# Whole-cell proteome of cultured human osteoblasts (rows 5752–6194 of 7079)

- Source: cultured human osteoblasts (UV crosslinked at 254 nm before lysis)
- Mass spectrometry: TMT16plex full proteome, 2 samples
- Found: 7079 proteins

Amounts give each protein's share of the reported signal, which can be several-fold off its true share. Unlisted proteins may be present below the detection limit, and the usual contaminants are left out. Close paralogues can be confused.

gene name	name	amount (ppm)	found in
STARD3NL	MLN64 N-terminal domain homolog	14	2/2
MED7	Mediator of RNA polymerase II transcription subunit 7	14	2/2
C1orf122	Uncharacterized protein C1orf122	14	2/2
UBE3B	Ubiquitin-protein ligase E3B	14	2/2
POLR2G	DNA-directed RNA polymerase II subunit RPB7	14	2/2
CHAC2	Glutathione-specific gamma-glutamylcyclotransferase 2	14	2/2
APCDD1L	Protein APCDD1-like	14	2/2
DENND3	DENN domain-containing protein 3	14	2/2
DUS1L	tRNA-dihydrouridine(16/17) synthase	14	2/2
HRAS	GTPase HRas	13	2/2
SLC25A33	Solute carrier family 25 member 33	13	2/2
MOCOS	Molybdenum cofactor sulfurase	13	2/2
HGH1	Protein HGH1 homolog	13	2/2
TUBE1	Tubulin epsilon chain	13	2/2
FBXW8	F-box/WD repeat-containing protein 8	13	2/2
NDUFB1	NADH dehydrogenase [ubiquinone] 1 beta subcomplex subunit 1	13	2/2
SERF2	Small EDRK-rich factor 2	13	2/2
PRPF38A	Pre-mRNA-splicing factor 38A	13	2/2
IFT25	Intraflagellar transport protein 25 homolog	13	2/2
TAF1	Transcription initiation factor TFIID subunit 1	13	2/2
LTBP1	Latent-transforming growth factor beta-binding protein 1	13	2/2
MT-ND5	NADH-ubiquinone oxidoreductase chain 5	13	2/2
SCLT1	Sodium channel and clathrin linker 1	13	2/2
CBX6	Chromobox protein homolog 6	13	2/2
RNF2	E3 ubiquitin-protein ligase RING2	13	2/2
BIN3	Bridging integrator 3	13	2/2
RECK	Reversion-inducing cysteine-rich protein with Kazal motifs	13	2/2
PCBD2	Pterin-4-alpha-carbinolamine dehydratase 2	13	2/2
SHKBP1	SH3KBP1 binding protein 1, isoform CRA_c	13	2/2
PRUNE1	Exopolyphosphatase PRUNE1	13	2/2
ITFG1	T-cell immunomodulatory protein	13	2/2
TMEM167B	Protein kish-B	13	2/2
UBIAD1	UbiA prenyltransferase domain-containing protein 1	13	2/2
INO80	Chromatin-remodeling ATPase INO80	13	2/2
GARRE1	Granule associated Rac and RHOG effector protein 1	13	2/2
CMTR2	Cap-specific mRNA (nucleoside-2'-O-)-methyltransferase 2	13	2/2
ISCA1	Iron-sulfur cluster assembly 1 homolog, mitochondrial	13	2/2
SETD1A	Histone-lysine N-methyltransferase SETD1A	13	2/2
YJU2	Splicing factor YJU2	13	2/2
SKA3	Spindle and kinetochore-associated protein 3	13	2/2
GGT5	Glutathione hydrolase 5 proenzyme	13	1/2
NECTIN3	Nectin-3	13	2/2
SIRT6	NAD-dependent protein deacylase sirtuin-6	13	2/2
MARVELD1	MARVEL domain-containing protein 1	13	2/2
SV2A	Synaptic vesicle glycoprotein 2A	13	2/2
SLC30A6	Solute carrier family 30 (Zinc transporter), member 6, isoform CRA_b	13	2/2
A0A087WV81	Mannose-P-dolichol utilization defect 1 protein	13	2/2
BEND3	BEN domain-containing protein 3	13	2/2
ANKRD27	Ankyrin repeat domain-containing protein 27	13	2/2
ZFYVE26	Zinc finger FYVE domain-containing protein 26	13	2/2
DNA2	DNA replication ATP-dependent helicase/nuclease DNA2	13	2/2
FZD6	Frizzled homolog 6 (Drosophila), isoform CRA_b	13	1/2
PPP1R2	Protein phosphatase inhibitor 2	13	2/2
CLEC11A	C-type lectin domain family 11 member A	13	2/2
CMC2	COX assembly mitochondrial protein 2 homolog	13	2/2
ING3	Inhibitor of growth protein	13	2/2
PXMP4	Peroxisomal membrane protein 4	13	2/2
ZCRB1	Zinc finger CCHC-type and RNA binding motif 1, isoform CRA_b	13	2/2
LHFPL2	LHFPL tetraspan subfamily member 2 protein	13	2/2
CHSY3	Chondroitin sulfate synthase 3	13	2/2
L3MBTL3	Lethal(3)malignant brain tumor-like protein 3	13	2/2
TMLHE	Trimethyllysine dioxygenase, mitochondrial	13	2/2
ERCC6	DNA excision repair protein ERCC-6	13	2/2
MATN2	Matrilin-2	13	2/2
ADGRL4	Adhesion G protein-coupled receptor L4	13	2/2
ATPAF2	ATP synthase mitochondrial F1 complex assembly factor 2	13	2/2
TMEM120A	Transmembrane protein 120A	13	2/2
SULT1A1	Sulfotransferase 1A1	13	2/2
MT-ATP8	ATP synthase F(0) complex subunit 8	13	2/2
M0R2C6	serine--tRNA ligase	13	2/2
UBAC1	Ubiquitin-associated domain-containing protein 1	13	2/2
UBE2C	Ubiquitin-conjugating enzyme E2 C	13	2/2
C18orf32	UPF0729 protein C18orf32	13	1/2
GAB1	GRB2-associated-binding protein 1	13	2/2
TMEM205	Transmembrane protein 205	13	2/2
CTDSP1	Carboxy-terminal domain RNA polymerase II polypeptide A small phosphatase 1	13	2/2
MT-CO3	Cytochrome c oxidase subunit 3	13	2/2
ELL	RNA polymerase II elongation factor ELL	13	2/2
PEA15	Astrocytic phosphoprotein PEA-15	13	2/2
BCL2L2	Bcl-2-like protein 2	13	2/2
RC3H1	Roquin-1	13	2/2
SLC25A30	Kidney mitochondrial carrier protein 1	13	2/2
UBAC2	Ubiquitin-associated domain-containing protein 2	13	2/2
ZFHX4	Zinc finger homeobox protein 4	13	2/2
INTS8	Integrator complex subunit 8	13	2/2
MTM1	Myotubularin	13	2/2
MSANTD2	Myb/SANT-like DNA-binding domain-containing protein 2	13	2/2
CDK19	Cyclin-dependent kinase 19	13	2/2
KLHL5	Kelch-like protein 5	13	2/2
UNC13B	Protein unc-13 homolog B	13	2/2
FYN	Tyrosine-protein kinase Fyn	13	2/2
NPHP3	Nephrocystin-3	13	2/2
TRNAU1AP	tRNA selenocysteine 1-associated protein 1	13	2/2
DHX32	Putative pre-mRNA-splicing factor ATP-dependent RNA helicase DHX32	13	2/2
DMD	Dystrophin	13	2/2
ABHD17B	Alpha/beta hydrolase domain-containing protein 17B	12	2/2
EZH2	Histone-lysine N-methyltransferase EZH2	12	2/2
CUEDC1	CUE domain-containing protein 1	12	2/2
PTDSS1	Phosphatidylserine synthase 1	12	2/2
C1orf174	UPF0688 protein C1orf174	12	2/2
MAPK13	Mitogen-activated protein kinase 13	12	2/2
FSD1	Fibronectin type III and SPRY domain-containing protein 1	12	2/2
DIS3L	DIS3-like exonuclease 1	12	2/2
COX19	Cytochrome c oxidase assembly protein COX19	12	2/2
DYM	Dymeclin	12	2/2
CRBN	Protein cereblon	12	2/2
KDM5A	Lysine-specific demethylase 5A	12	2/2
METAP1D	Methionine aminopeptidase 1D, mitochondrial	12	2/2
HMGN2	Non-histone chromosomal protein HMG-17	12	2/2
CNNM3	Metal transporter CNNM3	12	2/2
GNPTG	N-acetylglucosamine-1-phosphotransferase subunit gamma	12	2/2
TAF8	Transcription initiation factor TFIID subunit 8	12	2/2
EXOG	Nuclease EXOG, mitochondrial	12	2/2
SLC39A10	Zinc transporter ZIP10	12	2/2
LRCH1	Leucine-rich repeat and calponin homology domain-containing protein 1	12	2/2
RAET1G	Retinoic acid early transcript 1G protein	12	1/2
SPRYD3	SPRY domain-containing protein 3	12	2/2
ALDH1L1	Cytosolic 10-formyltetrahydrofolate dehydrogenase	12	2/2
RMI1	RecQ-mediated genome instability protein 1	12	2/2
GDE1	Glycerophosphodiester phosphodiesterase 1	12	2/2
CA13	Carbonic anhydrase 13	12	2/2
PANX1	Pannexin-1	12	2/2
UNK	RING finger protein unkempt homolog	12	2/2
POP7	Ribonuclease P protein subunit p20	12	2/2
MON1B	Vacuolar fusion protein MON1 homolog B	12	2/2
KIF16B	Kinesin-like protein KIF16B	12	2/2
MTBP	Mdm2-binding protein	12	2/2
MAZ	Myc-associated zinc finger protein	12	2/2
P4HA3	Prolyl 4-hydroxylase subunit alpha-3	12	2/2
FKRP	Ribitol 5-phosphate transferase FKRP	12	2/2
HDDC3	Guanosine-3',5'-bis(diphosphate) 3'-pyrophosphohydrolase MESH1	12	2/2
CDCA5	Sororin	12	2/2
IBTK	Inhibitor of Bruton tyrosine kinase	12	2/2
KATNAL1	Katanin p60 ATPase-containing subunit A-like 1	12	2/2
TMEM222	Chromosome 1 open reading frame 160, isoform CRA_e	12	2/2
CFAP410	Cilia- and flagella-associated protein 410	12	2/2
MAML2	Mastermind-like protein 2	12	2/2
TMEM38B	Transmembrane protein 38B, isoform CRA_b	12	2/2
TRAPPC13	Trafficking protein particle complex subunit 13	12	2/2
SLC25A16	Solute carrier family 25 member 16	12	2/2
CRIM1	Cysteine-rich motor neuron 1 protein	12	2/2
H2AC6	Histone H2A type 1-C	12	1/2
FAM76B	Protein FAM76B	12	2/2
STEAP2	Metalloreductase STEAP2	12	2/2
RBL1	Retinoblastoma-like protein 1	12	2/2
FAM20B	Glycosaminoglycan xylosylkinase	12	2/2
ORC6	Origin recognition complex subunit 6	12	2/2
CDC25B	M-phase inducer phosphatase 2	12	2/2
GNB5	Guanine nucleotide-binding protein subunit beta-5	12	2/2
REL	Proto-oncogene c-Rel	12	2/2
EDRF1	Erythroid differentiation-related factor 1	12	2/2
TMEM184B	Transmembrane protein 184B	12	2/2
CCDC127	Coiled-coil domain-containing protein 127	12	2/2
RHPN2	Rhophilin-2	12	2/2
USF2	Upstream stimulatory factor 2	12	2/2
TRABD	TraB domain-containing protein	12	2/2
TSSC1	Protein TSSC1	12	2/2
RAB2B	Ras-related protein Rab-2B	12	2/2
IFT52	Intraflagellar transport protein 52 homolog	12	2/2
DENND4B	DENN domain-containing protein 4B	12	2/2
IFIH1	Interferon-induced helicase C domain-containing protein 1	12	2/2
ELF1	ETS-related transcription factor Elf-1	12	2/2
CSTF2	Cleavage stimulation factor subunit 2	12	2/2
BRAP	BRCA1-associated protein	12	2/2
RPP25	Ribonuclease P protein subunit p25	12	2/2
BAK1	Bcl-2 homologous antagonist/killer	12	2/2
C18orf21	UPF0711 protein C18orf21	12	2/2
SHTN1	Shootin-1	12	2/2
ATN1	Atrophin-1	12	2/2
MAP2	Microtubule-associated protein 2	12	2/2
COX18	COX18 protein	12	2/2
FKBPL	FK506-binding protein-like	12	2/2
PANK2	Pantothenate kinase 2, mitochondrial	12	2/2
MIS18BP1	Mis18-binding protein 1	12	2/2
GPATCH8	G patch domain-containing protein 8	12	2/2
PYGO1	Pygopus homolog 1	12	1/2
TADA3	Transcriptional adapter 3	12	2/2
MKKS	Alternative protein MKKS	12	2/2
MRPL55	Large ribosomal subunit protein mL55	12	2/2
LZTS1	Leucine zipper putative tumor suppressor 1	12	2/2
AK6	Adenylate kinase isoenzyme 6	12	2/2
DCTN5	Dynactin subunit 5	12	2/2
MMS22L	Protein MMS22-like	12	2/2
PAFAH2	Platelet-activating factor acetylhydrolase 2, cytoplasmic	12	2/2
DCAF16	DDB1- and CUL4-associated factor 16	12	2/2
VPS37B	Vacuolar protein sorting-associated protein 37B	12	2/2
PTBP2	Polypyrimidine tract-binding protein 2	12	2/2
SUPT20H	Transcription factor SPT20 homolog	12	1/2
METTL7B	Methyltransferase-like protein 7B	11	2/2
SESN1	Sestrin-1	11	2/2
PAXIP1	PAX-interacting protein 1	11	2/2
KIF18A	Kinesin-like protein KIF18A	11	2/2
GPBP1L1	Vasculin-like protein 1	11	2/2
HINT2	Adenosine 5'-monophosphoramidase HINT2	11	2/2
GMFG	Glia maturation factor gamma	11	1/2
RNF220	E3 ubiquitin-protein ligase RNF220	11	2/2
SAMD1	Sterile alpha motif domain-containing protein 1	11	2/2
CKAP2L	Cytoskeleton-associated protein 2-like	11	2/2
TLCD3A	TLC domain-containing protein 3A	11	2/2
ZNF668	Zinc finger protein 668	11	2/2
DPCD	Protein DPCD	11	2/2
CGN	Cingulin	11	2/2
MARCKSL1	MARCKS-related protein	11	2/2
PTRH1	Probable peptidyl-tRNA hydrolase	11	2/2
ANKRD40	Ankyrin repeat domain-containing protein 40	11	2/2
ATP5PF	ATP synthase peripheral stalk subunit F6, mitochondrial	11	1/2
BUD31	Protein BUD31 homolog	11	2/2
RAB3A	Ras-related protein Rab-3A	11	2/2
RELL1	RELT-like protein 1	11	2/2
HELZ2	3'-5' exoribonuclease HELZ2	11	2/2
TTPAL	Alpha-tocopherol transfer protein-like	11	2/2
POLE3	DNA polymerase epsilon subunit 3	11	2/2
TYK2	Tyrosine-protein kinase	11	1/2
MRPL32	Large ribosomal subunit protein bL32m	11	2/2
SECISBP2L	Selenocysteine insertion sequence-binding protein 2-like	11	2/2
MBNL1	Muscleblind-like protein 1	11	2/2
FSAF1	40S small subunit processome assembly factor 1	11	1/2
ATP6V1G1	V-type proton ATPase subunit G 1	11	2/2
GEMIN8	Gem-associated protein 8	11	2/2
TBX15	T-box transcription factor TBX15	11	2/2
DCUN1D4	DCN1-like protein	11	2/2
TULP3	Tubby-like protein	11	2/2
NOL12	Nucleolar protein 12	11	2/2
MFSD8	Major facilitator superfamily domain-containing protein 8	11	2/2
RAD18	E3 ubiquitin-protein ligase RAD18	11	2/2
LPIN2	Phosphatidate phosphatase LPIN2	11	2/2
APOBEC3B	DNA dC->dU-editing enzyme APOBEC-3B	11	2/2
GPR107	G protein-coupled receptor 107, isoform CRA_c	11	2/2
PSTPIP2	Proline-serine-threonine phosphatase-interacting protein 2	11	2/2
PPP2R2D	Serine/threonine-protein phosphatase 2A 55 kDa regulatory subunit B delta isoform	11	2/2
ADISSP	Adipose-secreted signaling protein	11	1/2
KDM6A	Lysine-specific demethylase 6A	11	2/2
ZNF691	Zinc finger protein 691	11	2/2
TOMM40L	Mitochondrial import receptor subunit TOM40B	11	2/2
DPY19L1	Protein C-mannosyl-transferase DPY19L1	11	2/2
TPRN	Taperin	11	2/2
C15orf41	CDAN1-interacting nuclease 1	11	2/2
KCTD20	BTB/POZ domain-containing protein KCTD20	11	2/2
CCDC158	Coiled-coil domain-containing protein 158	11	1/2
UBE2W	Ubiquitin-conjugating enzyme E2 W	11	2/2
RNASEH1	Ribonuclease H1	11	2/2
CFAP97	Cilia- and flagella-associated protein 97	11	2/2
BLTP3A	Bridge-like lipid transfer protein family member 3A	11	2/2
IBSP	Integrin-binding sialoprotein	11	2/2
MAPKBP1	Mitogen-activated protein kinase-binding protein 1	11	2/2
IFNGR1	Interferon gamma receptor 1	11	1/2
CEP78	Centrosomal protein of 78 kDa	11	2/2
TMEM63A	Mechanosensitive cation channel TMEM63A	11	2/2
OARD1	O-acetyl-ADP-ribose deacetylase 1	11	2/2
CACHD1	VWFA and cache domain-containing protein 1	11	2/2
NAGPA	N-acetylglucosamine-1-phosphodiester alpha-N-acetylglucosaminidase	11	1/2
GDAP2	Ganglioside-induced differentiation-associated protein 2	11	2/2
RCCD1	RCC1 domain-containing protein 1	11	2/2
CCDC77	Coiled-coil domain-containing protein 77	11	2/2
WRN	Bifunctional 3'-5' exonuclease/ATP-dependent helicase WRN	11	2/2
ANGPT1	Angiopoietin-1	11	2/2
RNF169	E3 ubiquitin-protein ligase RNF169	11	2/2
TICAM1	TIR domain-containing adapter molecule 1	11	2/2
LIMD2	LIM domain-containing protein 2	11	2/2
DCP1B	mRNA-decapping enzyme 1B	11	2/2
ME3	Malic enzyme	11	2/2
AZI2	5-azacytidine-induced protein 2	11	2/2
UBR3	E3 ubiquitin-protein ligase UBR3	11	2/2
LRRC42	Leucine-rich repeat-containing protein 42	11	1/2
CCDC53	WASH complex subunit CCDC53	11	2/2
DENND6A	Protein DENND6A	11	2/2
TRMT10A	tRNA methyltransferase 10 homolog A	11	2/2
NRF1	Nuclear respiratory factor 1	11	2/2
BBX	HMG box transcription factor BBX	11	2/2
KDM4A	Lysine-specific demethylase 4A	11	2/2
MPV17	MpV17 transgene, murine homolog, glomerulosclerosis, isoform CRA_f	11	2/2
GPR89A	Golgi pH regulator A	11	2/2
MTF2	Metal response element binding transcription factor 2, isoform CRA_c	11	2/2
A0A024R341	Ngg1 interacting factor 3 like 1 binding protein 1, isoform CRA_b	11	1/2
RSBN1	Round spermatid basic protein 1	11	2/2
JUN	Transcription factor Jun	11	2/2
OSGEPL1	tRNA N6-adenosine threonylcarbamoyltransferase, mitochondrial	11	2/2
MYSM1	Deubiquitinase MYSM1	11	2/2
OSCP1	Protein OSCP1	11	2/2
FBXO42	F-box only protein 42	11	2/2
GALNT3	Polypeptide N-acetylgalactosaminyltransferase 3	11	2/2
C1orf52	UPF0690 protein C1orf52	10	2/2
MAN2C1	Alpha-mannosidase 2C1	10	2/2
MTA3	Metastasis-associated protein MTA3	10	2/2
TMUB2	Transmembrane and ubiquitin-like domain-containing protein 2	10	2/2
AAGAB	Alpha- and gamma-adaptin-binding protein p34	10	2/2
LRRC14	Leucine-rich repeat-containing protein 14	10	2/2
AIRIM	AFG2-interacting ribosome maturation factor	10	2/2
PEX12	Peroxisome assembly protein 12	10	2/2
NCAPH2	Condensin-2 complex subunit H2	10	2/2
LZTR1	Leucine-zipper-like transcriptional regulator 1	10	2/2
CNOT4	CCR4-NOT transcription complex subunit 4	10	2/2
WDR91	WD repeat-containing protein 91	10	2/2
TOMM22	Mitochondrial import receptor subunit TOM22 homolog	10	2/2
HOMER2	Homer protein homolog 2	10	2/2
FBXO4	F-box only protein 4	10	2/2
HDAC8	Histone deacetylase 8	10	2/2
POLH	DNA polymerase eta	10	2/2
TXN2	Thioredoxin, mitochondrial	10	2/2
R3HCC1	R3H and coiled-coil domain-containing protein 1	10	1/2
REPIN1	Replication initiator 1	10	2/2
CEP83	Centrosomal protein of 83 kDa	10	1/2
HMCN1	Hemicentin-1	10	2/2
ZNF277	Zinc finger protein 277	10	1/2
RAB11FIP2	Rab11 family-interacting protein 2	10	2/2
ATAD3B	ATPase family AAA domain-containing protein 3B	10	2/2
ALKBH6	Probable RNA/DNA demethylase ALKBH6	10	2/2
SARAF	Store-operated calcium entry-associated regulatory factor	10	2/2
HOMER1	Homer protein homolog 1	10	2/2
HAUS8	HAUS augmin-like complex subunit 8	10	2/2
ACTL8	Actin-like protein 8	10	2/2
POM121C	Nuclear envelope pore membrane protein POM 121C	10	2/2
SLC35G1	Solute carrier family 35 member G1	10	2/2
BDH1	D-beta-hydroxybutyrate dehydrogenase, mitochondrial	10	2/2
TTC8	Tetratricopeptide repeat domain 8 isoform 3	10	2/2
CKMT1A	Creatine kinase U-type, mitochondrial	10	2/2
TTC7B	Tetratricopeptide repeat protein 7B	10	2/2
MAML1	Mastermind-like protein 1	10	2/2
SNCA	Alpha-synuclein	10	2/2
NFYC	Nuclear transcription factor Y subunit gamma	10	2/2
GTF2H2	General transcription factor IIH subunit 2	10	1/2
CCP110	Centriolar coiled-coil protein of 110 kDa	10	2/2
CCDC39	Coiled-coil domain-containing protein 39	10	2/2
OTUD6B	OTU domain containing 6B, isoform CRA_b	10	2/2
PDE6D	Retinal rod rhodopsin-sensitive cGMP 3',5'-cyclic phosphodiesterase subunit delta	10	2/2
ACP6	Lysophosphatidic acid phosphatase type 6	10	2/2
LPIN1	Phosphatidate phosphatase LPIN1	10	2/2
RTTN	Rotatin	10	1/2
SCML2	Sex comb on midleg-like protein 2	10	2/2
CDCA7L	Cell division cycle-associated 7-like protein	10	2/2
CASP2	Caspase-2	10	2/2
PDCD2	Programmed cell death protein 2	10	2/2
TCF12	Transcription factor 12	10	2/2
PRKAR1B	cAMP-dependent protein kinase type I-beta regulatory subunit	10	2/2
TMEM185B	Transmembrane protein 185B	9.9	1/2
BTBD1	BTB/POZ domain-containing protein 1	9.9	2/2
STARD9	StAR-related lipid transfer protein 9	9.9	2/2
LIN37	Protein lin-37 homolog	9.9	1/2
SERINC5	Serine incorporator 5	9.9	1/2
ARHGEF10L	Rho guanine nucleotide exchange factor 10-like protein	9.9	2/2
LRRC17	Leucine-rich repeat-containing protein 17	9.9	2/2
E7ENQ6	NADH dehydrogenase [ubiquinone] 1 alpha subcomplex subunit 13	9.9	1/2
ZNF106	Zinc finger protein 106	9.9	2/2
HSPBAP1	HSPB1-associated protein 1	9.9	2/2
ECSIT	Evolutionarily conserved signaling intermediate in Toll pathway, mitochondrial	9.8	2/2
GIGYF1	GRB10-interacting GYF protein 1	9.8	2/2
DCLK2	Serine/threonine-protein kinase DCLK2	9.8	2/2
ST3GAL1	CMP-N-acetylneuraminate-beta-galactosamide-alpha-2,3-sialyltransferase 1	9.8	2/2
ATP5SL	ATP synthase subunit s-like protein	9.7	2/2
COQ7	5-demethoxyubiquinone hydroxylase, mitochondrial	9.7	2/2
RAB3D	Ras-related protein Rab-3D	9.7	2/2
SNRNP27	U4/U6.U5 small nuclear ribonucleoprotein 27 kDa protein	9.7	2/2
KIAA1191	Putative monooxygenase p33MONOX	9.7	2/2
GMEB2	Glucocorticoid modulatory element binding protein 2, isoform CRA_a	9.7	2/2
MLX	Max-like protein X	9.7	1/2
ATXN1L	Ataxin-1-like	9.7	2/2
LPCAT4	Lysophospholipid acyltransferase LPCAT4	9.7	2/2
RSL24D1	Probable ribosome biogenesis protein RLP24	9.7	1/2
SNAPC1	snRNA-activating protein complex subunit 1	9.7	2/2
UXS1	UDP-glucuronic acid decarboxylase 1	9.7	2/2
LYN	Tyrosine-protein kinase Lyn	9.7	2/2
UIMC1	BRCA1-A complex subunit RAP80	9.7	2/2
MAP2K5	Dual-specificity mitogen-activated protein kinase kinase 5	9.6	2/2
TRIM41	E3 ubiquitin-protein ligase TRIM41	9.6	2/2
JMJD4	2-oxoglutarate and iron-dependent oxygenase JMJD4	9.6	2/2
TPCN1	Two pore calcium channel protein 1	9.6	2/2
KCTD18	BTB/POZ domain-containing protein KCTD18	9.6	2/2
KIF3C	Kinesin-like protein	9.6	1/2
TCAF2	TRPM8 channel-associated factor 2	9.6	2/2
BTBD2	BTB/POZ domain-containing protein 2	9.6	2/2
FRA10AC1	Protein FRA10AC1	9.6	2/2
ARVCF	Armadillo repeat protein deleted in velo-cardio-facial syndrome	9.6	1/2
MRPL42	39S ribosomal protein L42, mitochondrial	9.6	2/2
RNF216	E3 ubiquitin-protein ligase RNF216	9.6	2/2
ZBED1	E3 SUMO-protein ligase ZBED1	9.6	2/2
TRDMT1	tRNA (cytosine(38)-C(5))-methyltransferase	9.6	2/2
NSUN6	tRNA (cytosine(72)-C(5))-methyltransferase NSUN6	9.6	2/2
CLK1	Dual-specificity protein kinase CLK1	9.5	2/2
CSNK1G1	Casein kinase I isoform gamma-1	9.5	1/2
EFEMP1	EGF-containing fibulin-like extracellular matrix protein 1	9.5	2/2
RBMX2	RNA-binding motif protein, X-linked 2	9.5	2/2
ST3GAL4	CMP-N-acetylneuraminate-beta-galactosamide-alpha-2,3-sialyltransferase 4	9.5	2/2
GCAT	2-amino-3-ketobutyrate coenzyme A ligase, mitochondrial	9.5	2/2
PPP1R14A	Protein phosphatase 1 regulatory subunit 14A	9.5	2/2
TAF6L	TAF6-like RNA polymerase II p300/CBP-associated factor-associated factor 65 kDa subunit 6L	9.5	2/2
RIN3	Ras and Rab interactor 3	9.5	1/2
SEMA5A	Semaphorin-5A	9.5	1/2
TSC22D1	TSC22 domain family protein 1	9.5	2/2
FAT4	Protocadherin Fat 4	9.4	2/2
DOT1L	Histone-lysine N-methyltransferase, H3 lysine-79 specific	9.4	2/2
PBX2	Pre-B-cell leukemia transcription factor 2	9.4	2/2
NUFIP1	FMR1-interacting protein NUFIP1	9.4	2/2
ZNF639	Zinc finger protein 639	9.4	2/2
SEMA4C	Semaphorin-4C	9.4	2/2
VEZF1	Vascular endothelial zinc finger 1	9.4	2/2
DAAM1	Disheveled-associated activator of morphogenesis 1	9.4	2/2
TNIK	TRAF2 and NCK-interacting protein kinase	9.4	2/2
ULBP3	UL16-binding protein 3	9.4	1/2
SHQ1	Protein SHQ1 homolog	9.3	1/2
HMGN5	High mobility group nucleosome-binding domain-containing protein 5	9.3	2/2
SLC25A29	Mitochondrial basic amino acids transporter	9.3	2/2
CENPS	Centromere protein S	9.3	2/2
CRTC2	CREB-regulated transcription coactivator 2	9.3	2/2
IFT56	Intraflagellar transport protein 56	9.3	2/2
ZFYVE9	Zinc finger FYVE domain-containing protein 9	9.3	2/2
ZFP36L2	Zinc finger protein 36, C3H1 type-like 2	9.3	2/2
ZNF217	Zinc finger protein 217	9.3	2/2
HDAC4	Histone deacetylase 4	9.3	2/2
SESN2	Sestrin-2	9.3	2/2
MSI2	RNA-binding protein Musashi homolog 2	9.3	2/2
OGFRL1	Opioid growth factor receptor-like protein 1	9.3	2/2
GATAD1	GATA zinc finger domain-containing protein 1	9.3	2/2
MFSD12	Major facilitator superfamily domain-containing protein 12	9.3	2/2
UBXN8	UBX domain-containing protein 8	9.3	2/2
DROSHA	Ribonuclease 3	9.3	2/2
TTC7A	Tetratricopeptide repeat domain 7A, isoform CRA_a	9.3	2/2
MAOA	Amine oxidase [flavin-containing] A	9.2	2/2
CLK2	Dual-specificity protein kinase CLK2	9.2	2/2
NHEJ1	Non-homologous end-joining factor 1	9.2	2/2
C2CD2L	Phospholipid transfer protein C2CD2L	9.2	2/2
TRAF6	TNF receptor-associated factor 6	9.2	2/2
TRUB2	Pseudouridylate synthase TRUB2, mitochondrial	9.2	2/2
MX1	Interferon-induced GTP-binding protein Mx1	9.2	2/2
PXMP2	Peroxisomal membrane protein 2	9.2	2/2
SCARF2	Scavenger receptor class F member 2	9.2	2/2
DNAL1	Dynein light chain 1, axonemal	9.2	2/2
PRR12	Proline-rich protein 12	9.2	2/2
KLHL21	Kelch-like protein 21	9.1	2/2
IL1RAP	Interleukin-1 receptor accessory protein	9.1	2/2
AFTPH	Aftiphilin	9.1	2/2
TDP2	Tyrosyl-DNA phosphodiesterase 2	9.1	2/2
TRIM2	Tripartite motif-containing protein 2	9.1	2/2
USP20	Ubiquitin carboxyl-terminal hydrolase 20	9.1	2/2
SDCCAG3	Serologically defined colon cancer antigen 3	9.1	1/2
SLC41A3	Solute carrier family 41 member 3	9.1	2/2
KIF18B	Kinesin-like protein KIF18B	9.1	2/2
TMUB1	Transmembrane and ubiquitin-like domain-containing protein 1	9.1	2/2
CRLF3	Cytokine receptor-like factor 3	9.1	2/2
SNX33	Sorting nexin-33	9.1	2/2
SLFN11	Schlafen family member 11	9.1	2/2
COQ3	Ubiquinone biosynthesis O-methyltransferase, mitochondrial	9.1	2/2
ZDHHC6	Palmitoyltransferase ZDHHC6	9	2/2
ZNF592	Zinc finger protein 592	9	2/2